Title: Proteins in conditioned medium of resting (M0) wild-type human THP-1 macrophages (1 to 303 of 1215)

THP-1 is a human monocytic leukaemia cell line that becomes macrophage-like after treatment with the phorbol ester PMA. Here, wild-type cells were differentiated with PMA, rested without further stimulation (the M0 state), washed and kept for a day in serum-free medium. The proteins released into that medium were then collected, concentrated and measured.

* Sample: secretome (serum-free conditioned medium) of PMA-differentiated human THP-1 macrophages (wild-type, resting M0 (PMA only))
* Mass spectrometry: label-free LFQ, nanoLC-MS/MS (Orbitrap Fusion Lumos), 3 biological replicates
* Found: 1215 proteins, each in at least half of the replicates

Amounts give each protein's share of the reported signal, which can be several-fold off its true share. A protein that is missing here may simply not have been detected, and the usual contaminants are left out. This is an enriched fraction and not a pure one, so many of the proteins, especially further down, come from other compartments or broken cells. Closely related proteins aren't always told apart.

gene name	name	abundance (%)	detected in	annotated in
MMP9	Matrix metalloproteinase-9	11	3/3	secreted and extracellular space
ACTB	Actin, cytoplasmic 1	6	3/3	cytoplasm and cytoskeleton
SPP1	Osteopontin	4	3/3	secreted
TIMP1	Metalloproteinase inhibitor 1	2.8	3/3	secreted
GAPDH	Glyceraldehyde-3-phosphate dehydrogenase	2.6	3/3	cytoplasm and cytosol
B2M	Beta-2-microglobulin	1.8	3/3	secreted and cell surface
PPIA	Peptidyl-prolyl cis-trans isomerase A	1.8	3/3	cytoplasm and secreted
TMSB4X	Thymosin beta-4	1.5	3/3	cytoplasm and cytoskeleton
ENO1	Alpha-enolase	1.5	3/3	cytoplasm and cell membrane
VIM	Vimentin	1.2	3/3	cytoplasm and cytoskeleton
PFN1	Profilin-1	1	3/3	cytoplasm and cytoskeleton
H2BC3/H2BC21/H2BC17/…	Histone H2B type 1-B	0.98	3/3	nucleus and chromosome
ALDOA	Fructose-bisphosphate aldolase A	0.91	3/3	cytoplasm and myofibril
GSN	Gelsolin	0.88	3/3	cytoplasm and cytoskeleton
H4C1	Histone H4	0.86	3/3	nucleus and chromosome
RPS27A/UBC/UBB/…	Ubiquitin-ribosomal protein eS31 fusion protein	0.81	3/3	cytoplasm and nucleus
H2AC18/H2AC11/H2AC14/…	Histone H2A type 2-A	0.73	3/3	nucleus and chromosome
LDHB	L-lactate dehydrogenase B chain	0.69	3/3	cytoplasm and mitochondrion
CAP1	Adenylyl cyclase-associated protein 1	0.69	3/3	cell membrane
TPI1	Triosephosphate isomerase	0.65	3/3	cytoplasm
PKM	Pyruvate kinase PKM	0.64	3/3	cytoplasm and nucleus
CHI3L1	Chitinase-3-like protein 1	0.63	3/3	secreted and extracellular space
S100A11	Protein S100-A11	0.62	3/3	cytoplasm and nucleus
LGALS1	Galectin-1	0.62	3/3	secreted and extracellular space
H3-7	Histone H3-7	0.61	3/3	nucleus and chromosome
FN1	Fibronectin	0.56	3/3	secreted and extracellular space
NME1	Nucleoside diphosphate kinase A	0.55	3/3	cytoplasm and nucleus
YWHAE	14-3-3 protein epsilon	0.55	3/3	nucleus and cytoplasm
COL6A1	Collagen alpha-1(VI) chain	0.55	3/3	secreted and extracellular space
HSP90AA1	Heat shock protein HSP 90-alpha	0.53	3/3	nucleus and cytoplasm
EEF1A1/EEF1A1P5	Elongation factor 1-alpha 1	0.52	3/3	cytoplasm and nucleus
APOE	Apolipoprotein E	0.47	3/3	secreted and extracellular space
APMAP	Adipocyte plasma membrane-associated protein	0.47	2/3	membrane
PRDX1	Peroxiredoxin-1	0.46	3/3	cytoplasm and melanosome
YWHAB	14-3-3 protein beta/alpha	0.46	3/3	cytoplasm and melanosome
S100A6	Protein S100-A6	0.45	3/3	nucleus and cytoplasm
TXN	Thioredoxin	0.43	3/3	nucleus and cytoplasm
CFL1	Cofilin-1	0.41	3/3	nucleus and cytoplasm
CYFIP1/CYFIP2	Cytoplasmic FMR1-interacting protein 1	0.41	3/3	cytoplasm and perinuclear region
PSAP	Prosaposin	0.4	3/3	lysosome and secreted
HSPA8	Heat shock cognate 71 kDa protein	0.39	3/3	cytoplasm and melanosome
SH3BGRL3	SH3 domain-binding glutamic acid-rich-like protein 3	0.39	3/3	cytoplasm and cytosol
PPIB	Peptidyl-prolyl cis-trans isomerase B	0.38	3/3	virion and endoplasmic reticulum
PGK1	Phosphoglycerate kinase 1	0.35	3/3	cytoplasm and cytosol
HSP90AB1	Heat shock protein HSP 90-beta	0.34	3/3	cytoplasm and melanosome
CFD	Complement factor D	0.34	3/3	secreted
MIF	Macrophage migration inhibitory factor	0.33	3/3	secreted and cytoplasm
EML4	Echinoderm microtubule-associated protein-like 4	0.33	2/3	cytoplasm and cytoskeleton
LCP1	Plastin-2	0.33	3/3	cytoplasm and cytoskeleton
TPM4	Tropomyosin alpha-4 chain	0.33	3/3	cytoplasm and cytoskeleton
PTMA	Prothymosin alpha	0.32	3/3	nucleus
PGAM1	Phosphoglycerate mutase 1	0.32	3/3	
YWHAZ	14-3-3 protein zeta/delta	0.32	3/3	cytoplasm and melanosome
DBI	Acyl-CoA-binding protein	0.32	3/3	endoplasmic reticulum and Golgi
NCL	Nucleolin	0.31	3/3	nucleus and nucleolus
CTSB	Cathepsin B	0.31	3/3	lysosome and melanosome
NPM1	Nucleophosmin	0.29	3/3	nucleus and nucleolus
H3-3A	Histone H3.3	0.28	2/3	nucleus and chromosome
LDHA	L-lactate dehydrogenase A chain	0.28	3/3	cytoplasm
ARHGDIB	Rho GDP-dissociation inhibitor 2	0.28	3/3	cytoplasm and cytosol
TPM3	Tropomyosin alpha-3 chain	0.28	3/3	cytoplasm and cytoskeleton
S100A4	Protein S100-A4	0.26	3/3	secreted and nucleus
CALM3/CALM2/CALM1	Calmodulin-3	0.26	3/3	cytoplasm and cytoskeleton
PINLYP	phospholipase A2 inhibitor and Ly6/PLAUR domain-containing protein	0.25	3/3	secreted
CLIC1	Chloride intracellular channel protein 1	0.24	3/3	nucleus and cytoplasm
SRGN	Serglycin	0.24	3/3	cytoplasmic granule and cytolytic granule
PLAUR	Urokinase plasminogen activator surface receptor	0.24	3/3	cell membrane and cell projection
PGD	6-phosphogluconate dehydrogenase, decarboxylating	0.23	3/3	cytoplasm
GSTP1	Glutathione S-transferase P	0.23	3/3	cytoplasm and mitochondrion
PREP	Prolyl endopeptidase	0.22	3/3	cytoplasm
NME2	Nucleoside diphosphate kinase B	0.22	3/3	cytoplasm and cell projection
CALR	Calreticulin	0.22	3/3	endoplasmic reticulum and cytoplasm
SUMO2/SUMO4	Small ubiquitin-related modifier 2	0.22	3/3	nucleus and pml body
EEF1G	Elongation factor 1-gamma	0.21	3/3	
TPT1	Translationally-controlled tumor protein	0.21	3/3	cytoplasm
HMGB1/HMGB1P1	High mobility group protein B1	0.21	3/3	nucleus and chromosome
GPI	Glucose-6-phosphate isomerase	0.21	3/3	cytoplasm and secreted
ALDOC	Fructose-bisphosphate aldolase C	0.2	3/3	
TKT	Transketolase	0.2	3/3	
YWHAG	14-3-3 protein gamma	0.2	3/3	cytoplasm and cytosol
TALDO1	Transaldolase	0.2	3/3	nucleus and cytoplasm
TUBA1A/TUBA3D/TUBA3C/…	Tubulin alpha-1A chain	0.19	3/3	cytoplasm and cytoskeleton
ANP32A	Acidic leucine-rich nuclear phosphoprotein 32 family member A	0.19	3/3	nucleus and cytoplasm
LYZ	Lysozyme C	0.19	3/3	secreted
HMGB2	High mobility group protein B2	0.19	3/3	nucleus and chromosome
ARHGDIA	Rho GDP-dissociation inhibitor 1	0.19	3/3	cytoplasm
CTSD	Cathepsin D	0.18	3/3	lysosome and melanosome
SPARC	SPARC	0.18	3/3	secreted and extracellular space
ACTN4	Alpha-actinin-4	0.18	3/3	nucleus and cytoplasm
CST3	Cystatin-C	0.18	3/3	secreted
SET/SETSIP	Protein SET	0.17	3/3	cytoplasm and cytosol
CSTB	Cystatin-B	0.17	3/3	cytoplasm and nucleus
PNP	Purine nucleoside phosphorylase	0.17	3/3	cytoplasm
CTSL	Procathepsin L	0.16	3/3	lysosome and apical cell membrane
MSN	Moesin	0.15	3/3	cell membrane and cytoplasm
CD44	CD44 antigen	0.15	3/3	cell membrane and cell projection
MDH2	Malate dehydrogenase, mitochondrial	0.15	3/3	mitochondrion
C3	Complement C3	0.15	3/3	secreted and cell surface
TKTL1	Transketolase-like protein 1	0.15	3/3	cytoplasm
RAN	GTP-binding nuclear protein Ran	0.15	3/3	nucleus and cytoplasm
PARK7	Parkinson disease protein 7	0.14	3/3	cell membrane and cytoplasm
APLP2	Amyloid beta precursor like protein 2	0.14	3/3	cell membrane and nucleus
CSF1R	Macrophage colony-stimulating factor 1 receptor	0.14	3/3	cell membrane
NPC2	NPC intracellular cholesterol transporter 2	0.14	3/3	secreted and endoplasmic reticulum
ACTN1	Alpha-actinin-1	0.14	3/3	cytoplasm and cytoskeleton
SOD1	Superoxide dismutase [Cu-Zn]	0.14	3/3	cytoplasm and nucleus
LMNA	Prelamin-A/C	0.13	3/3	nucleus and nucleoplasm
HMGA1	High mobility group protein HMG-I/HMG-Y	0.13	3/3	nucleus and chromosome
MDH1	Malate dehydrogenase, cytoplasmic	0.13	3/3	cytoplasm and cytosol
HSPE1	10 kDa heat shock protein, mitochondrial	0.13	3/3	mitochondrion
FLNA	Filamin-A	0.13	3/3	cytoplasm and cell cortex
HNRNPD	Heterogeneous nuclear ribonucleoprotein D0	0.13	3/3	nucleus and cytoplasm
ALCAM	CD166 antigen	0.13	3/3	cell membrane and cell projection
TAGLN2	Transgelin-2	0.12	3/3	
TUBB/TUBB2B/TUBB2A	Tubulin beta chain	0.12	3/3	cytoplasm and cytoskeleton
H1-2	Histone H1.2	0.12	3/3	nucleus and chromosome
GDI2	Rab GDP dissociation inhibitor beta	0.12	3/3	cytoplasm and membrane
HDGF	Hepatoma-derived growth factor	0.12	3/3	nucleus and cytoplasm
ERH	Enhancer of rudimentary homolog	0.12	3/3	nucleus
GSTO1	Glutathione S-transferase omega-1	0.12	3/3	cytoplasm and cytosol
EZR	Ezrin	0.12	3/3	apical cell membrane and cell projection
WDR1	WD repeat-containing protein 1	0.12	3/3	cytoplasm and cytoskeleton
CSF1	Macrophage colony-stimulating factor 1	0.12	2/3	cell membrane and secreted
HNRNPA1/HNRNPA1L2/HNRNPA1L3	Heterogeneous nuclear ribonucleoprotein A1	0.11	3/3	nucleus and cytoplasm
FKBP1A	Peptidyl-prolyl cis-trans isomerase FKBP1A	0.11	2/3	cytoplasm and cytosol
EEF2	Elongation factor 2	0.11	3/3	cytoplasm and nucleus
CA2	Carbonic anhydrase 2	0.11	3/3	cytoplasm and cell membrane
PPT1	Palmitoyl-protein thioesterase 1	0.11	3/3	lysosome and secreted
FLII	Protein flightless-1 homolog	0.11	2/3	nucleus and cytoplasm
H1-5	Histone H1.5	0.11	3/3	nucleus and chromosome
EIF5A/EIF5AL1	Eukaryotic translation initiation factor 5A-1	0.11	3/3	cytoplasm and nucleus
PYGB	Glycogen phosphorylase, brain form	0.11	3/3	
FDPS	Farnesyl pyrophosphate synthase	0.11	3/3	cytoplasm
HSPA5	Endoplasmic reticulum chaperone BiP	0.11	3/3	endoplasmic reticulum and melanosome
ARPC4	Actin-related protein 2/3 complex subunit 4	0.1	3/3	cytoplasm and cytoskeleton
PSMD11	26S proteasome non-ATPase regulatory subunit 11	0.1	3/3	nucleus and cytoplasm
FABP5	Fatty acid-binding protein 5	0.1	3/3	cytoplasm and nucleus
CAPG	Macrophage-capping protein	0.098	3/3	nucleus and cytoplasm
SDC4	Syndecan-4	0.098	3/3	membrane and secreted
P4HB	Protein disulfide-isomerase	0.097	3/3	endoplasmic reticulum and melanosome
ACTR2	Actin-related protein 2	0.095	3/3	cytoplasm and cytoskeleton
PEBP1	Phosphatidylethanolamine-binding protein 1	0.093	3/3	cytoplasm
BZW1	eIF5-mimic protein 2	0.092	3/3	
ANP32B	Acidic leucine-rich nuclear phosphoprotein 32 family member B	0.091	3/3	nucleus and cytoplasm
GLO1	Lactoylglutathione lyase	0.09	3/3	
YBX1	Y-box-binding protein 1	0.088	3/3	cytoplasm and nucleus
FSCN1	Fascin	0.087	3/3	cytoplasm and cytosol
SEMA7A	Semaphorin-7A	0.087	2/3	cell membrane
MYL6	Myosin light polypeptide 6	0.086	3/3	
ACTR3	Actin-related protein 3	0.085	3/3	cytoplasm and cytoskeleton
RPLP2	Large ribosomal subunit protein P2	0.084	3/3	
NAP1L1	Nucleosome assembly protein 1-like 1	0.084	3/3	nucleus and melanosome
TGFBI	Transforming growth factor-beta-induced protein ig-h3	0.08	3/3	secreted and extracellular space
TUBA1B	Tubulin alpha-1B chain	0.08	3/3	cytoplasm and cytoskeleton
ANXA5	Annexin A5	0.08	3/3	
ECM1	Extracellular matrix protein 1	0.079	3/3	secreted and extracellular space
RPSA/RPSA2	Small ribosomal subunit protein uS2	0.079	3/3	cell membrane and cytoplasm
SSB	Lupus La protein	0.079	3/3	nucleus
TWF2	Twinfilin-2	0.079	3/3	cytoplasm and cytoskeleton
RNASET2	Ribonuclease T2	0.078	3/3	secreted and lysosome
NUCB1	Nucleobindin-1	0.077	3/3	Golgi and cytoplasm
PDIA3	Protein disulfide-isomerase A3	0.076	3/3	endoplasmic reticulum and melanosome
NRP1	Neuropilin-1	0.076	3/3	secreted and mitochondrion
PLTP	Phospholipid transfer protein	0.076	3/3	secreted and nucleus
ARPC5	Actin-related protein 2/3 complex subunit 5	0.076	3/3	cytoplasm and cytoskeleton
ARPC2	Actin-related protein 2/3 complex subunit 2	0.076	3/3	cytoplasm and cytoskeleton
ARPC1B	Actin-related protein 2/3 complex subunit 1B	0.075	3/3	cytoplasm and cytoskeleton
EIF4A1	Eukaryotic initiation factor 4A-I	0.074	3/3	cytoplasm and perinuclear region
GBE1	1,4-alpha-glucan-branching enzyme	0.074	3/3	
VCP	Transitional endoplasmic reticulum ATPase	0.073	3/3	cytoplasm and cytosol
ABRACL	Costars family protein ABRACL	0.073	3/3	
RPL5	Large ribosomal subunit protein uL18	0.073	3/3	cytoplasm and nucleus
AK2	Adenylate kinase 2, mitochondrial	0.071	3/3	mitochondrion
APEX1	DNA repair nuclease/redox regulator APEX1	0.07	3/3	nucleus and nucleolus
STMN1	Stathmin	0.07	3/3	cytoplasm and cytoskeleton
SH3BGRL	Adapter SH3BGRL	0.07	3/3	cytoplasm and cytosol
EFTUD2	116 kDa U5 small nuclear ribonucleoprotein component	0.069	3/3	nucleus
CAPZB	F-actin-capping protein subunit beta	0.068	3/3	cytoplasm and cytoskeleton
COTL1	Coactosin-like protein	0.066	3/3	cytoplasm and cytoskeleton
RPS20	Small ribosomal subunit protein uS10	0.065	3/3	cytoplasm
YWHAQ	14-3-3 protein theta	0.065	3/3	cytoplasm
CAT	Catalase	0.065	3/3	peroxisome
PRDX6	Peroxiredoxin-6	0.064	3/3	cytoplasm and lysosome
CTSH	Pro-cathepsin H	0.064	3/3	lysosome
CAPZA1	F-actin-capping protein subunit alpha-1	0.064	3/3	cytoplasm and cytoskeleton
AHCY	Adenosylhomocysteinase	0.064	3/3	cytoplasm and melanosome
PSMC3	26S proteasome regulatory subunit 6A	0.064	3/3	cytoplasm and nucleus
PSMA6	Proteasome subunit alpha type-6	0.064	3/3	cytoplasm and nucleus
PSMA1	Proteasome subunit alpha type-1	0.063	3/3	cytoplasm and nucleus
SPINT1	Kunitz-type protease inhibitor 1	0.062	3/3	secreted and cytoplasm
MAGOH	Protein mago nashi homolog	0.062	3/3	nucleus and cytoplasm
TXNDC17	Thioredoxin domain-containing protein 17	0.06	3/3	cytoplasm
PRDX2	Peroxiredoxin-2	0.06	3/3	cytoplasm
NUCKS1	Nuclear ubiquitous casein and cyclin-dependent kinase substrate 1	0.06	3/3	nucleus and chromosome
RBBP4	Histone-binding protein RBBP4	0.06	3/3	nucleus and chromosome
ACP5	Tartrate-resistant acid phosphatase type 5	0.06	2/3	lysosome
PSMA3	Proteasome subunit alpha type-3	0.06	3/3	cytoplasm and nucleus
IQGAP1	Ras GTPase-activating-like protein IQGAP1	0.058	3/3	cell membrane and nucleus
PSMB1	Proteasome subunit beta type-1	0.058	3/3	cytoplasm and nucleus
PSMA7	Proteasome subunit alpha type-7	0.058	3/3	cytoplasm and nucleus
RACK1	Small ribosomal subunit protein RACK1	0.058	3/3	cell membrane and cytoplasm
GMFB	Glia maturation factor beta	0.058	2/3	
AKR1B1	Aldo-keto reductase family 1 member B1	0.058	3/3	cytoplasm
APP	Amyloid-beta precursor protein	0.057	3/3	cell membrane and membrane
HEXB	Beta-hexosaminidase subunit beta	0.056	3/3	lysosome and cytoplasmic vesicle
NACA	Nascent polypeptide-associated complex subunit alpha, muscle-specific form	0.055	3/3	cytoplasm and nucleus
RCC2	Protein RCC2	0.055	3/3	nucleus and nucleolus
RPS3	Small ribosomal subunit protein uS3	0.054	3/3	cytoplasm and nucleus
ANXA2/ANXA2P2	Annexin A2	0.054	3/3	secreted and extracellular space
IDH1	Isocitrate dehydrogenase [NADP] cytoplasmic	0.054	3/3	cytoplasm and cytosol
CBX3	Chromobox protein homolog 3	0.054	3/3	nucleus
MTPN	Myotrophin	0.054	3/3	cytoplasm and nucleus
PGM2	Phosphopentomutase	0.054	3/3	cytoplasm and cytosol
PSMA5	Proteasome subunit alpha type-5	0.053	3/3	cytoplasm and nucleus
ARPC3	Actin-related protein 2/3 complex subunit 3	0.053	3/3	cytoplasm and cytoskeleton
UBE2L3/UBE2L5	Ubiquitin-conjugating enzyme E2 L3	0.053	3/3	nucleus and cytoplasm
PSMA4	Proteasome subunit alpha type-4	0.053	3/3	cytoplasm and nucleus
CORO1A	Coronin-1A	0.053	3/3	cytoplasm and cytoskeleton
CTSG	Cathepsin G	0.052	3/3	cell membrane and cytoplasmic granule
ACLY	ATP-citrate synthase	0.052	3/3	cytoplasm and cytosol
TBCA	Tubulin-specific chaperone A	0.052	3/3	cytoplasm and cytoskeleton
HSPB1	Heat shock protein beta-1	0.051	3/3	cytoplasm and nucleus
HSPA4	Heat shock 70 kDa protein 4	0.051	3/3	cytoplasm
HLA-A	HLA class I histocompatibility antigen, A alpha chain	0.051	3/3	cell membrane and endoplasmic reticulum
PRDX3	Thioredoxin-dependent peroxide reductase, mitochondrial	0.051	3/3	mitochondrion and cytoplasm
PSMB2	Proteasome subunit beta type-2	0.051	3/3	cytoplasm and nucleus
ALYREF	THO complex subunit 4	0.051	3/3	nucleus and cytoplasm
CCT8	T-complex protein 1 subunit theta	0.05	3/3	cytoplasm and cytoskeleton
PA2G4	Proliferation-associated protein 2G4	0.05	3/3	cytoplasm and nucleus
CLTC	Clathrin heavy chain 1	0.049	3/3	cytoplasmic vesicle membrane and membrane
SERPINF1	Pigment epithelium-derived factor	0.049	3/3	secreted and melanosome
FLNB	Filamin-B	0.049	3/3	cytoplasm and cell cortex
ELOB	Elongin-B	0.049	3/3	nucleus
SYNCRIP	Heterogeneous nuclear ribonucleoprotein Q	0.049	3/3	cytoplasm and microsome
TLN1	Talin-1	0.049	3/3	cell projection and ruffle membrane
RPL10A	Large ribosomal subunit protein uL1	0.049	3/3	cytoplasm
IFI30	Gamma-interferon-inducible lysosomal thiol reductase	0.048	3/3	secreted and lysosome
KPNB1	Importin subunit beta-1	0.048	3/3	cytoplasm and nucleus
CTSZ	Cathepsin Z	0.048	3/3	lysosome
NEDD8	Ubiquitin-like protein NEDD8	0.048	3/3	nucleus
HSP90B1	Endoplasmin	0.048	3/3	endoplasmic reticulum and sarcoplasmic reticulum lumen
EEF1B2	Elongation factor 1-beta	0.048	3/3	
HNRNPA2B1	Heterogeneous nuclear ribonucleoproteins A2/B1	0.047	3/3	nucleus and nucleoplasm
PSMB8	Proteasome subunit beta type-8	0.047	3/3	cytoplasm and nucleus
COL6A2	Collagen alpha-2(VI) chain	0.047	3/3	secreted and extracellular space
LASP1	LIM and SH3 domain protein 1	0.047	3/3	cytoplasm and cell cortex
CLSTN1	Calsyntenin-1	0.046	3/3	postsynaptic cell membrane and endoplasmic reticulum
CCT3	T-complex protein 1 subunit gamma	0.046	3/3	cytoplasm
TSN	Translin	0.046	3/3	cytoplasm and nucleus
OLA1	Obg-like ATPase 1	0.045	3/3	cytoplasm and nucleus
CCT2	T-complex protein 1 subunit beta	0.045	3/3	cytoplasm
SRSF2	Serine/arginine-rich splicing factor 2	0.045	3/3	nucleus and nucleoplasm
PSMB4	Proteasome subunit beta type-4	0.045	3/3	cytoplasm and nucleus
CYCS	Cytochrome c	0.045	3/3	mitochondrion
CCT7	T-complex protein 1 subunit eta	0.045	3/3	cytoplasm
BASP1	Brain acid soluble protein 1	0.045	3/3	cell membrane and cell projection
PSMB6	Proteasome subunit beta type-6	0.044	3/3	cytoplasm and nucleus
CCT4	T-complex protein 1 subunit delta	0.044	3/3	cytoplasm and melanosome
PSME1	Proteasome activator complex subunit 1	0.044	3/3	
SRSF1	Serine/arginine-rich splicing factor 1	0.044	3/3	cytoplasm and nucleus
GRN	Progranulin	0.044	3/3	secreted and lysosome
QSOX1	Sulfhydryl oxidase 1	0.044	3/3	Golgi and secreted
HSPA9	Stress-70 protein, mitochondrial	0.043	3/3	mitochondrion and nucleus
LSM3	U6 snRNA-associated Sm-like protein LSm3	0.043	3/3	nucleus
SND1	Staphylococcal nuclease domain-containing protein 1	0.043	3/3	cytoplasm and nucleus
AKR1A1	Aldo-keto reductase family 1 member A1	0.043	3/3	cytoplasm and cytosol
AGT	Angiotensinogen	0.043	3/3	secreted
PSMB3	Proteasome subunit beta type-3	0.043	3/3	cytoplasm and nucleus
HNRNPK	Heterogeneous nuclear ribonucleoprotein K	0.042	3/3	cytoplasm and nucleus
HNRNPU	Heterogeneous nuclear ribonucleoprotein U	0.042	3/3	nucleus and chromosome
MYH9	Myosin-9	0.042	3/3	cytoplasm and cytoskeleton
TUBB4B	Tubulin beta-4B chain	0.041	3/3	cytoplasm and cytoskeleton
UBE2V1	Ubiquitin-conjugating enzyme E2 variant 1	0.041	2/3	nucleus
EIF4A2	Eukaryotic initiation factor 4A-II	0.041	3/3	
APOBR	Apolipoprotein B receptor	0.041	3/3	cell membrane
SUB1	Activated RNA polymerase II transcriptional coactivator p15	0.041	3/3	nucleus
UBE2N	Ubiquitin-conjugating enzyme E2 N	0.041	3/3	nucleus and cytoplasm
PYGL	Glycogen phosphorylase, liver form	0.04	3/3	cytoplasm and cytosol
DPP3	Dipeptidyl peptidase 3	0.04	3/3	cytoplasm and cytosol
RHOA	Transforming protein RhoA	0.04	3/3	cell membrane and cytoplasm
TCP1	T-complex protein 1 subunit alpha	0.04	3/3	cytoplasm and cytosol
PDIA6	Protein disulfide-isomerase A6	0.04	3/3	endoplasmic reticulum and cell membrane
ENO2	Gamma-enolase	0.04	3/3	cytoplasm and cell membrane
EEF1D	Elongation factor 1-delta	0.04	3/3	nucleus
IGF2R	Cation-independent mannose-6-phosphate receptor	0.04	3/3	Golgi and endosome membrane
PLXDC2	Plexin domain-containing protein 2	0.04	3/3	membrane
MAN2B1	Lysosomal alpha-mannosidase	0.039	3/3	lysosome
FASN	Fatty acid synthase	0.039	3/3	cytoplasm and melanosome
ANPEP	Aminopeptidase N	0.039	3/3	cell membrane
GPNMB	Transmembrane glycoprotein NMB	0.039	3/3	cell membrane and melanosome membrane
PSMA2	Proteasome subunit alpha type-2	0.039	3/3	cytoplasm and nucleus
YWHAH	14-3-3 protein eta	0.039	3/3	
TFRC	Transferrin receptor protein 1	0.038	3/3	cell membrane and melanosome
NAMPT	Nicotinamide phosphoribosyltransferase	0.038	3/3	nucleus and cytoplasm
CES1	Liver carboxylesterase 1	0.038	3/3	endoplasmic reticulum and cytoplasm
RPS19	Small ribosomal subunit protein eS19	0.038	3/3	cytoplasm and nucleus
XRCC5	X-ray repair cross-complementing protein 5	0.038	3/3	nucleus and nucleolus
WARS1	Tryptophan--tRNA ligase, cytoplasmic	0.038	3/3	cytoplasm
SERBP1	SERPINE1 mRNA-binding protein 1	0.038	3/3	cytoplasm and nucleus
HCLS1	Hematopoietic lineage cell-specific protein	0.038	3/3	membrane and cytoplasm
HMGA2	High mobility group protein HMGI-C	0.037	3/3	nucleus
SERPINB1	Leukocyte elastase inhibitor	0.037	3/3	secreted and cytoplasm
PTGES3	Prostaglandin E synthase 3	0.037	3/3	cytoplasm

Matrix metalloproteinase-9, osteopontin, TIMP1 and chitinase-3-like protein 1 rank high; these are typical products of PMA-differentiated macrophages. Many abundant cytoplasmic and nuclear proteins also appear, including actin, GAPDH, glycolytic enzymes and histones. These most likely reach the medium through leakage from damaged cells or through extracellular vesicles, not through classical secretion.